**Oryza sativa Os08g0320100 protein (Os08g0320100) [Q6Z0P6]**

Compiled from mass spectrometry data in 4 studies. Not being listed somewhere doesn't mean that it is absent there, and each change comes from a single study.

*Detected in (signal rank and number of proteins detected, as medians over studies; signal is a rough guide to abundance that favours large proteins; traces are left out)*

- leaf  no. 3100 of 7500 (3 studies, 1500 to 4400)
- shoot (Oryza sativa with Rhizoctonia solani)  no. 2600 of 4300 (1 study)
- shoot  no. 2600 of 4300 (1 study)
- seed  no. 3900 of 6000 (1 study)